Title: Bos taurus CCDC90B – CCDC90B protein

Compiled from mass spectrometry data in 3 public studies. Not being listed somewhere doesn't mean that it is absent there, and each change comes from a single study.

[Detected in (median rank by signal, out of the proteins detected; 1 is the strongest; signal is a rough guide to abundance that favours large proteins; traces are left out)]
kidney  #1700 of 5200 (1 study)
sperm  #1200 of 2500 (1 study)

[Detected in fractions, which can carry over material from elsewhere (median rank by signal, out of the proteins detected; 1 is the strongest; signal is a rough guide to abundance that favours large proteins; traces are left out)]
heart, mitochondria  #740 of 3500 (1 study)